**Zc3h14, Zinc finger CCCH domain-containing protein 14 in Mus musculus**

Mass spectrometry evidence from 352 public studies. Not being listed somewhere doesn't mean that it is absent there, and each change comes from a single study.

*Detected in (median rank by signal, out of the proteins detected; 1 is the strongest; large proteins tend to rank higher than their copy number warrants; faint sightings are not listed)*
* round spermatids; rank 1000 of 6100 (2 studies, 500 to 1500)
* Th2 cells; rank 1100 of 7200 (2 studies, 950 to 1200)
* lung adenocarcinoma cells; rank 1000 of 5500 (1 study)
* orthotopic ovarian tumor; rank 450 of 930 (1 study)
* Th17 cells; rank 1200 of 6000 (1 study)
* spermatocytes; rank 1500 of 7000 (1 study)
* blood progenitor cells; rank 1700 of 8300 (1 study)
* ML-1 cells; rank 1600 of 7000 (1 study)
* naive CD4+ T cells; rank 1200 of 4200 (2 studies, 750 to 1700)
* Hepa 1-6 cells; rank 1700 of 7800 (1 study)
* marginal zone B cells; rank 1300 of 4900 (1 study)
* splenic marginal zone B cells; rank 1300 of 4900 (1 study)
* mIMCD-3 cells; rank 1400 of 5100 (2 studies, 1200 to 1500)
* LLC cells; rank 1500 of 5500 (1 study)
* spermatogonia; rank 1500 of 5900 (2 studies, 1500 to 1600)
* activated CD4+ T cells; rank 1400 of 4600 (2 studies, 1200 to 1500)
* induced regulatory T cells; rank 1200 of 3800 (1 study)
* testis; rank 1600 of 6600 (6 studies, 1400 to 4200)
* astrocytes; rank 1600 of 6200 (1 study)
* spleen B cells; rank 1600 of 5900 (2 studies, 1500 to 1700)
* E0771 cells; rank 1600 of 6000 (1 study)
* lymph node T cells; rank 1800 of 7000 (1 study)
* retinal progenitor cells; rank 1500 of 4700 (1 study)
* CD4+ T cells; rank 1800 of 7100 (7 studies, 1500 to 2700)
* inhibitory forebrain neurons; rank 1300 of 3800 (1 study)
* cortical neurons; rank 1700 of 6000 (5 studies, 1300 to 3900)
* posterior presomitic mesoderm; rank 1900 of 7400 (1 study)
* cortical neurons (Mus musculus with West Nile virus); rank 1600 of 4800 (1 study)
* MutuDC cells; rank 1900 of 6400 (1 study)
* embryo head; rank 2000 of 7400 (1 study)
* kidney medullary cells; rank 1600 of 4200 (1 study)
* anterior presomitic mesoderm; rank 2100 of 7500 (1 study)
* CGR8 cells; rank 1900 of 6000 (1 study)
* somites; rank 2100 of 7500 (1 study)
* renal proximal tubule cells; rank 1100 of 2000 (1 study)
* B cells; rank 1900 of 6000 (3 studies, 1900 to 2200)
* bone marrow pro/pre-B cells; rank 1600 of 4200 (1 study)
* Neuro-2a cells; rank 1800 of 5200 (2 studies, 1300 to 2300)
* peritoneal mast cells; rank 1700 of 4700 (1 study)
* microglia; rank 2100 of 7000 (5 studies, 1500 to 4300)
* MEF cells; rank 1800 of 5100 (1 study)
* pancreatic epithelial cells; rank 1900 of 5400 (1 study)
* spleen T cells; rank 1500 of 3300 (1 study)
* naive CD8+ T cells; rank 1800 of 4700 (2 studies, 1500 to 2000)
* spinal cord stem cell cultures; rank 1800 of 4900 (1 study)
* activated B cells; rank 2300 of 7800 (2 studies, 2000 to 2600)
* hepatoma cells; rank 2400 of 8600 (1 study)
* CD8+ T cells; rank 2100 of 6600 (13 studies, middle half 1800 to 2500)
* mast cells; rank 2100 of 6600 (1 study)
* T cells; rank 2100 of 6100 (3 studies, 1400 to 2400)
* neocortex; rank 1900 of 5100 (1 study)
* B16-F10 cells; rank 2300 of 7400 (1 study)
* activated splenocytes; rank 2000 of 5000 (1 study)
* skin fibroblasts; rank 2000 of 5400 (1 study)
* podocytes; rank 2500 of 7400 (1 study)
* head; rank 2200 of 5800 (1 study)
* MH22a cells; rank 2300 of 6300 (1 study)
* LM3 cells; rank 2200 of 5800 (1 study)
* hepatocytes; rank 2400 of 6600 (3 studies, 2000 to 2500)
* BV-2 cells; rank 2300 of 6200 (3 studies, 1200 to 3300)
* immortalized bone marrow-derived macrophages; rank 2100 of 5100 (3 studies, 2000 to 2400)
* embryo; rank 2300 of 5700 (1 study)
* intestinal crypts; rank 1900 of 4100 (1 study)
* muscle stem cells; rank 2300 of 5900 (2 studies, 2100 to 2500)
* cytotoxic T cells; rank 2400 of 6600 (5 studies, 2200 to 3400)
* Pfa1 cells; rank 1900 of 4100 (1 study)
* ovary; rank 2500 of 6900 (2 studies, 2300 to 2700)
* lung fibroblasts; rank 2500 of 7100 (1 study)
* gastruloids; rank 2100 of 5000 (1 study)
* RIL-175 cells; rank 1300 of 1900 (1 study)
* preMegE bone marrow progenitors; rank 2000 of 4200 (1 study)
* neural stem cells; rank 2000 of 4000 (3 studies, 1700 to 2600)
* B16 cells; rank 2300 of 5600 (1 study)
* bone marrow inflammatory monocytes; rank 2600 of 6700 (1 study)
* preCFU-E bone marrow progenitors; rank 2100 of 4400 (1 study)
* neural retina; rank 2500 of 6200 (2 studies, 2400 to 2600)
* peritoneal exudate cells; rank 2200 of 4700 (1 study)
* pre-B cells; rank 1800 of 3000 (2 studies, 1700 to 1800)
* blastocyst; rank 2200 of 4400 (3 studies, 2100 to 2400)
* J774A.1 cells; rank 2500 of 5900 (1 study)
* BMA3.1A7 cells; rank 2400 of 5500 (1 study)
* embryonic fibroblasts; rank 2600 of 6400 (17 studies, middle half 2400 to 3600)
* primary myoblasts; rank 2300 of 5000 (2 studies, 1500 to 3200)
* pluripotent stem cells; rank 2800 of 7000 (1 study)
* glomerulus; rank 2600 of 6300 (3 studies, 2500 to 4200)
* MII oocytes; rank 2400 of 5200 (2 studies)
* iKras PDAC cells; rank 2400 of 5100 (1 study)
* forebrain excitatory neurons; rank 2300 of 4700 (1 study)
* embryonic cerebral cortex; rank 2600 of 6200 (2 studies, 2300 to 3000)
* lung tumor; rank 2400 of 5000 (2 studies, 1600 to 3200)
* pancreatic cancer cells; rank 2900 of 7100 (1 study)
* lineage-negative bone marrow cells; rank 2100 of 4000 (1 study)
* natural killer cells; rank 2300 of 4600 (2 studies, 1900 to 2700)
* bEnd.3 cells; rank 2500 of 5600 (1 study)
* colon epithelium (Mus musculus with Citrobacter rodentium); rank 2700 of 6300 (1 study)
* GT1-7 cells; rank 2200 of 4200 (1 study)
* AML cells; rank 2600 of 5600 (1 study)
* Ba/F3 cells; rank 2500 of 5300 (2 studies, 2300 to 2800)
* kidney; rank 3000 of 7400 (6 studies, 1500 to 4500)
* thymus; rank 3100 of 7900 (2 studies, 2700 to 3400)
* pancreatic cancer organoids; rank 2500 of 5100 (1 study)
* neuroblastoma tumor; rank 3200 of 8200 (2 studies, 2800 to 3500)
* intestinal organoids; rank 2400 of 4600 (1 study)
* late 1-cell embryo; rank 2600 of 5200 (2 studies, 2500 to 2700)
* glomeruli; rank 3500 of 9700 (1 study)
* olfactory bulb; rank 2600 of 5200 (2 studies, 1600 to 3600)
* hippocampal neurons; rank 3100 of 7300 (2 studies)
* embryonic stem cells; rank 2600 of 5000 (23 studies, middle half 2300 to 2900)
* bone marrow-derived macrophages; rank 2900 of 6300 (5 studies, 1800 to 5700)
* mammary tumor cells; rank 1900 of 2700 (1 study)
* retina; rank 2800 of 5900 (6 studies, 1300 to 3900)
* alveolar type 2 cells; rank 2300 of 3700 (1 study)
* fibroblasts; rank 3000 of 6400 (2 studies, 2500 to 3500)
* IMG microglial cells; rank 3300 of 7700 (2 studies, 2800 to 3800)
* small cell lung cancer cells; rank 2800 of 5700 (1 study)
* colon epithelial cells; rank 2900 of 5800 (4 studies, 1900 to 3300)
* NIH-3T3 cells; rank 2800 of 5700 (5 studies, 1700 to 3400)
* forebrain; rank 3300 of 7600 (1 study)
* RAW264.7 cells; rank 2800 of 5300 (3 studies, 2300 to 3400)
* liver; rank 2900 of 5700 (35 studies, middle half 2300 to 3600)
* cardiac outflow tract; rank 3000 of 6200 (1 study)
* cortical GFP-negative cells; rank 2600 of 4700 (1 study)
* AML12 cells; rank 2900 of 5600 (2 studies, 1900 to 3900)
* Y1 cells; rank 2300 of 3400 (1 study)
* tenocytes; rank 3100 of 6200 (1 study)
* spinal cord neural stem cells; rank 2900 of 5400 (1 study)
* CLU177 cells; rank 2600 of 4100 (1 study)
* C2C12 cells; rank 3200 of 6100 (2 studies, 3000 to 3300)
* pancreatic islets; rank 3700 of 8400 (3 studies, 3600 to 4700)
* striatum; rank 3600 of 7700 (2 studies, 3200 to 4000)
* large intestine; rank 3500 of 7300 (1 study)
* colon (Mus musculus with Citrobacter rodentium); rank 2800 of 4700 (1 study)
* dentate gyrus granule cell layer; rank 2600 of 3700 (1 study)
* immortalized macrophages; rank 3000 of 4900 (1 study)
* cerebellum; rank 3500 of 6600 (5 studies, 2100 to 4500)
* bone marrow neutrophils; rank 2800 of 4200 (1 study)
* small intestine; rank 3100 of 5200 (1 study)
* spleen; rank 3800 of 7500 (7 studies, 2100 to 4600)
* intestinal epithelial cells; rank 3800 of 7300 (1 study)
* NSC-34 cells; rank 3500 of 6300 (1 study)
* thalamus; rank 4200 of 8800 (1 study)
* spinal cord; rank 3700 of 6900 (1 study)
* heart left ventricle; rank 2900 of 4200 (1 study)
* late 2-cell embryo; rank 3300 of 5200 (2 studies, 3200 to 3300)
* MIN6 cells; rank 4100 of 8300 (1 study)
* intestine; rank 4000 of 7800 (2 studies, 3500 to 4600)
* kidney tubules; rank 3600 of 6100 (2 studies, 3600 to 3700)
* kidney glomerulus; rank 4400 of 8800 (1 study)
* brain; rank 4100 of 7700 (8 studies, middle half 3800 to 4800)
* cerebral cortex; rank 3900 of 6800 (3 studies, 3500 to 4300)
* heart; rank 3600 of 5900 (3 studies, 2300 to 4500)
* liver sinusoidal endothelial cells; rank 3900 of 6500 (1 study)
* brain endothelial cells; rank 3600 of 5500 (1 study)
* N9 microglia; rank 3900 of 6300 (1 study)
* sciatic nerve; rank 4200 of 7100 (2 studies, 3400 to 5000)
* cancer-associated fibroblasts; rank 3700 of 5500 (1 study)
* peritoneal macrophages; rank 4200 of 6800 (1 study)
* lung; rank 4200 of 6600 (11 studies, middle half 2900 to 4700)
* paw skin; rank 4300 of 6900 (2 studies, 4200 to 4400)
* cortical astrocytes; rank 4200 of 6500 (1 study)
* stomach; rank 4500 of 7700 (2 studies, 4200 to 4900)
* primary neurons; rank 4900 of 9200 (1 study)
* subcutaneous white adipose tissue; rank 4000 of 6100 (3 studies, 120 to 4900)
* femur; rank 4100 of 6200 (1 study)
* hematopoietic progenitor cells; rank 4200 of 6600 (1 study)
* spinal cord macrophages; rank 4800 of 8400 (1 study)
* hippocampus; rank 4500 of 7300 (5 studies, 3600 to 5100)
* colon; rank 4900 of 8800 (3 studies, 4600 to 6800)
* mini-oocytes; rank 4100 of 6000 (1 study)
* dorsal root ganglion; rank 4900 of 8800 (2 studies, 4700 to 5200)
* cultured microglia; rank 4400 of 7000 (1 study)
* pancreas; rank 4600 of 7400 (2 studies, 4500 to 4600)
* hypothalamus; rank 4400 of 6300 (1 study)
* prefrontal cortex; rank 4500 of 6400 (1 study)
* gonadal adipose tissue; rank 4500 of 6400 (1 study)
* gonadal white adipocytes; rank 5200 of 7600 (1 study)

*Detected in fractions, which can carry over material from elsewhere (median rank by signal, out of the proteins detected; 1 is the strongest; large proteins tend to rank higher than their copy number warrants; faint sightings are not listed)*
* testis, 80S ribosomes; rank 140 of 1300 (1 study)
* RAW264.7 cells, phagosomes; rank 240 of 2800 (1 study)
* forebrain excitatory neurons, nucleus; rank 210 of 2100 (1 study)
* liver, nucleus; rank 350 of 2800 (1 study)
* pachytene/diplotene/diakinesis spermatocytes, chromatin; rank 320 of 2000 (1 study)
* early differentiated embryonic stem cells, chromatin; rank 480 of 4200 (1 study)
* brain, nucleus; rank 450 of 3100 (1 study)
* epiblast stem cells, chromatin; rank 560 of 4000 (1 study)
* liver, pericentric heterochromatin; rank 430 of 2100 (1 study)
* iKras PDAC cells, RNA-bound proteins (OOPS interface); rank 450 of 2200 (1 study)
* embryonic stem cells, acid-extracted histones; rank 340 of 1200 (1 study)
* pluripotent stem cells, chromatin; rank 760 of 5600 (1 study)
* C2C12 cells, nucleus; rank 810 of 5800 (1 study)
* embryonic stem cells, chromatin; rank 670 of 3500 (5 studies, 520 to 1100)
* embryonic stem cells, nuclear extract; rank 730 of 3800 (1 study)
* embryonic stem cells, nucleus; rank 850 of 4900 (2 studies, 720 to 980)
* brain, pericentric heterochromatin; rank 740 of 2800 (1 study)
* mesothelial cells, membranes; rank 1700 of 6000 (1 study)
* liver, nuclear extract; rank 1800 of 6500 (1 study)

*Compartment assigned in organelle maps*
* nucleus, non-chromatin; E14TG2a cells
* nucleus; liver

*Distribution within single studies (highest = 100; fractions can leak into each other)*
* blastocyst 100, MII oocytes 88, late 1-cell embryo 84, morula 66, down to 4-cell embryo 48
* liver nucleus 100, brain nucleus 93, liver pericentric heterochromatin 76, brain pericentric heterochromatin 25
* microglia 100, BV-2 cells 30, cultured microglia 11
* fractions of neural stem cells: nucleus 100, whole 27, cytosol 18

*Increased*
* blastocyst vs full-grown oocyte, in blastocysts from C57BL/6J female x PWK/PhJ male mice, cultured in vitro from 8-cell embryos vs full-grown oocytes of C57BL/6J female mice: quantified only in Blastocyst (n=2)
* DSS colitis day 80 vs healthy, in decellularized extracellular matrix of colon from mice: 1.7x (n=5)
* wild-type Citrobacter rodentium infection vs uninfected, in intestinal epithelial cells isolated from the colon of mice: 1.4x (n=2)
* valinomycin with oleic acid vs valinomycin alone, in mouse NIH-3T3 fibroblasts: quantified only in Valinomycin + oleic acid (n=3)
* early pachytene vs zygotene spermatocytes, in sorted male germ cells from mouse testis: 2x (n=3)

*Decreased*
* Compound 27 Elovl1 inhibitor (7 days) vs vehicle, in membrane fraction of bone marrow cells from INR leukemic mice co-cultured with bone marrow endothelial cells: 2.1x (n=3)
* 4 weeks vs 1 week of age, in brain of C57BL/6J mice: 1.5x (n=9)
* 24 h starvation vs untreated, in cultured Kras-driven mouse cancer cells (PMXS vector control line): 1.4x (n=3)
* DSS colitis day 10 vs healthy, in decellularized extracellular matrix of colon from mice: 1.8x (n=5)
* NMDA-induced chemical LTD vs untreated, in primary cortical neurons cultured from E16.5 C57BL/6 mouse embryos: 1.6x (n=4)
* Ctu1 knockout vs control, both with 50 nM rapamycin, in mouse EPP2 pancreatic cancer cells with doxycycline-induced Cas9: 1.6x (n=5)
* Elp3 knockout vs control, both with 50 nM rapamycin, in mouse EPP2 pancreatic cancer cells with doxycycline-induced Cas9: 1.6x (n=5)
* differentiated enterocyte-like state (Wnt inhibition with IWP-2) vs crypt-like state (Wnt stimulation with CHIR99021), in mini-gut organoids grown from mouse Lgr5+ intestinal stem cells in Matrigel: 1.6x (n=3)
* differentiated (Wnt inhibition, IWP-2) vs crypt-like (Wnt stimulation, CHIR99021), in mini-gut organoids grown in Matrigel from mouse Lgr5+ intestinal stem cells: 1.6x (n=3)
* 4 weeks vs 1 week of age, in kidney of C57BL/6J mice: 1.6x (n=10)
* late 2-cell embryo vs late 1-cell embryo, in mouse oocytes and preimplantation embryos: 1.7x (n=3)
* postnatal day 1 vs embryonic day 15.5, wild type, in whole lenses of postnatal day 1 C57BL/6J mice vs whole lenses of embryonic day 15.5 C57BL/6J mice: 1.4x (n=3)
* postnatal day 10 vs day 5, in oocytes isolated from mouse ovaries: 1.6x (n=6)
* postnatal day 15 vs day 10, in oocytes isolated from mouse ovaries: 1.6x (n=6)
* 24 h 2D culture of primary hepatocytes vs whole liver, in primary hepatocytes isolated from liver of adult male C57BL/6NTac mice and 2D-cultured vs liver of adult male C57BL/6NTac mice: 1.7x (n=8)

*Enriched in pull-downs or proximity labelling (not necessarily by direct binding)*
* UV cross-linked vs non-cross-linked, wild type, in RNA-bound peptides from brain cells of 12-week-old wild-type and R6/2 Huntington's disease model mice: quantified only in WT UV (n=5)
* EED pull-down vs control IgG, in co-immunoprecipitations from wild-type mouse embryonic stem cells: quantified only in EED pull-down (n=3)
* EU-labelled vs no-EU control, 0 h of NANOG degradation, in EU-RNA click-chemistry pull-downs from mouse embryonic stem cells: quantified only in EU 0 h (n=3)
* EU-labelled vs no-EU control, 6 h of NANOG degradation, in EU-RNA click-chemistry pull-downs from mouse embryonic stem cells: 5.1x (n=3)
* KLF5 antibody pull-down vs IgG control, in anti-KLF5 and control IgG immunoprecipitations from mouse E14 embryonic stem cells: quantified only in ESC KLF5 (n=3)
* anti-PER2 immunoprecipitation from wild-type vs Per1/2 knockout extract, in immunoprecipitates from liver nuclear extracts of mice: 2x (n=2)
* TRF2 ChIP vs IgG ChIP, in ChIP pull-downs of crosslinked chromatin from mouse liver: 13x (n=4)
* anti-ARGLU1 pull-down vs IgG, both vehicle-treated, in RIME antibody pull-downs from mouse Neuro-2a cells: quantified only in ARGLU1 vehicle (n=2)
* anti-ARGLU1 pull-down vs IgG, both dexamethasone-treated, in RIME antibody pull-downs from mouse Neuro-2a cells: quantified only in ARGLU1 dexamethasone (n=2)
* MCM2-TurboID pull-down vs control, in streptavidin pull-downs of biotinylated proteins from S-phase synchronized mouse NIH3T3 cells: 8.9x (n=2)
* POLE3-TurboID pull-down vs control, in streptavidin pull-downs of biotinylated proteins from S-phase synchronized mouse NIH3T3 cells: 20x (n=2)
* POLE4-TurboID pull-down vs control, in streptavidin pull-downs of biotinylated proteins from S-phase synchronized mouse NIH3T3 cells: 5.3x (n=2)

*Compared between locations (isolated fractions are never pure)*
* liver vs brain, in Mus musculus: 1.3x higher (n=2)
* lung vs liver, ZT7, in Mus musculus nuclear extract: 4.4x lower (n=3)
* nucleus vs whole cell input, in mouse neural stem cells: 3.7x higher (n=4)
* nucleus vs cytosol, in mouse neural stem cells: 5.6x higher (n=4)

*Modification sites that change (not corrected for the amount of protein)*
* S132 phosphorylation (Q8BJ05): 4OHT induction of cRAF-ErT2 (2 h) vs non-induced, both with DMSO, in Erk1-knockout, Erk2-null mouse embryonic stem cells expressing analogue-sensitive Erk2 Q103A and inducible cRAF-ErT2: 2.5x higher (n=3)
* S132 phosphorylation (Q8BJ05): 1-NM-PP1 vs DMSO pretreatment, both with 4OHT induction, in Erk1-knockout, Erk2-null mouse embryonic stem cells expressing analogue-sensitive Erk2 Q103A and inducible cRAF-ErT2: 3x lower (n=3)
* S146 phosphorylation (Q8BJ05): pilocarpine-induced status epilepticus vs mock treatment, both 4 h after, diazepam given to both, in hippocampus of adult male C57BL/6N mice: 1.6x higher (n=4)
* S146 phosphorylation (Q8BJ05): 32 °C vs 37 °C, both in 350 mOsm/l medium, in quiescent primary lung fibroblasts from mice, grown to confluence in culture: 3x lower (n=2)
* S309 phosphorylation (Q8BJ05): insulin (100 nM, 10 min) vs no insulin, in control cells, in mouse 3T3-L1 adipocytes differentiated in culture: 7.8x higher (n=6)
* S309 phosphorylation (Q8BJ05): insulin (100 nM, 10 min) vs no insulin, in dexamethasone-treated cells, in mouse 3T3-L1 adipocytes differentiated in culture: 6.3x higher (n=4)
* S309 phosphorylation (Q8BJ05): insulin (100 nM, 10 min) vs no insulin, in TNF-treated cells, in mouse 3T3-L1 adipocytes differentiated in culture: 5.1x higher (n=4)
* S309 phosphorylation (Q8BJ05): insulin (100 nM, 10 min) vs no insulin, in MPQ-treated cells, in mouse 3T3-L1 adipocytes differentiated in culture: 12x higher (n=4); this study has 2 more such comparisons
* S309 phosphorylation (Q8BJ05): HBSS starvation (1 h) vs fed DMEM, in ULK1-re-expressing cells, in ULK1/ULK2 double knockout mouse embryonic fibroblasts: 3.6x lower (n=5)
* S309 phosphorylation (Q8BJ05): enalapril and metoprolol vs saline, in sham-operated mice, in left ventricle tissue of adult mice: 5.1x lower (n=6)
* S309 phosphorylation (Q8BJ05): pilocarpine-induced status epilepticus vs mock treatment, both 4 h after, diazepam given to both, in hippocampus of adult male C57BL/6N mice: 2x higher (n=4)
* S309 phosphorylation (Q8BJ05): 450 mOsm/l medium vs 350 mOsm/l control, both at 37 °C, in quiescent primary lung fibroblasts from mice, grown to confluence in culture: 1.3x higher (n=2)
* S309 phosphorylation (Q8BJ05): 32 °C vs 37 °C, both in 350 mOsm/l medium, in quiescent primary lung fibroblasts from mice, grown to confluence in culture: 1.5x lower (n=2)
* S331 phosphorylation (Q8BJ05): EPO vs untreated, wild-type JAK2, in mouse Ba/F3 pro-B cells expressing JAK2: quantified only in WT EPO (n=4)
* S331 phosphorylation (Q8BJ05): ruxolitinib and EPO vs EPO alone, wild-type JAK2, in mouse Ba/F3 pro-B cells expressing JAK2: quantified only in WT EPO (n=4)
* S343 phosphorylation (Q8BJ05): EPO vs untreated, wild-type JAK2, in mouse Ba/F3 pro-B cells expressing JAK2: 3.2x higher (n=4)
* S343 phosphorylation (Q8BJ05): ruxolitinib and EPO vs EPO alone, wild-type JAK2, in mouse Ba/F3 pro-B cells expressing JAK2: 3.5x lower (n=4)
* S343 phosphorylation (Q8BJ05): 32 °C vs 37 °C, both in 350 mOsm/l medium, in quiescent primary lung fibroblasts from mice, grown to confluence in culture: 2.2x lower (n=2)
* S343 phosphorylation (Q8BJ05): norepinephrine (30 min) vs untreated, in isolated pancreatic islets of mice: 1.4x lower (n=3)
* S390 phosphorylation (Q8BJ05): insulin (100 nM, 10 min) vs no insulin, in control cells, in mouse 3T3-L1 adipocytes differentiated in culture: 2.3x higher (n=6)
* S390 phosphorylation (Q8BJ05): insulin (100 nM, 10 min) vs no insulin, in MPQ-treated cells, in mouse 3T3-L1 adipocytes differentiated in culture: 3.5x higher (n=4)
* S390 phosphorylation (Q8BJ05): chronic insulin vs untreated, both insulin-stimulated, in mouse 3T3-L1 adipocytes differentiated in culture: 2.2x lower (n=4)
* S390 phosphorylation (Q8BJ05): pilocarpine-induced status epilepticus vs mock treatment, both 4 h after, diazepam given to both, in hippocampus of adult male C57BL/6N mice: 2.2x higher (n=4)
* S515 phosphorylation (Q8BJ05): JAK2 V617F vs wild-type JAK2, both untreated, in mouse Ba/F3 pro-B cells expressing JAK2: 1.8x lower (n=4)
* S515 phosphorylation (Q8BJ05): ruxolitinib and EPO vs EPO alone, wild-type JAK2, in mouse Ba/F3 pro-B cells expressing JAK2: 1.5x lower (n=4)
* S579 phosphorylation (Q8BJ05): HBSS starvation (1 h) vs fed DMEM, in ULK1-re-expressing cells, in ULK1/ULK2 double knockout mouse embryonic fibroblasts: 1.6x higher (n=5)
* S620 phosphorylation (Q8BJ05): HBSS starvation (1 h) vs fed DMEM, in ULK1-re-expressing cells, in ULK1/ULK2 double knockout mouse embryonic fibroblasts: 1.5x higher (n=5)
* S662 phosphorylation (Q8BJ05): high KCl (56 mM, 5 min) vs low KCl (5.6 mM, 5 min), in cultured hippocampal neurons from mouse embryos (DIV21): 2x higher (n=4)
* S662 phosphorylation (Q8BJ05): norepinephrine (30 min) vs untreated, in isolated pancreatic islets of mice: 1.5x lower (n=3)
* S85 phosphorylation (Q8BJ05): pilocarpine-induced status epilepticus vs mock treatment, both 4 h after, diazepam given to both, in hippocampus of adult male C57BL/6N mice: 1.6x higher (n=4)
* T387 phosphorylation (Q8BJ05): insulin (100 nM, 10 min) vs no insulin, in control cells, in mouse 3T3-L1 adipocytes differentiated in culture: 3x higher (n=6)
* T481 phosphorylation (Q8BJ05): 4OHT induction of cRAF-ErT2 (2 h) vs non-induced, both with DMSO, in Erk1-knockout, Erk2-null mouse embryonic stem cells expressing analogue-sensitive Erk2 Q103A and inducible cRAF-ErT2: 2x higher (n=3)
* T481 phosphorylation (Q8BJ05): 1-NM-PP1 vs DMSO pretreatment, both with 4OHT induction, in Erk1-knockout, Erk2-null mouse embryonic stem cells expressing analogue-sensitive Erk2 Q103A and inducible cRAF-ErT2: 1.9x lower (n=3)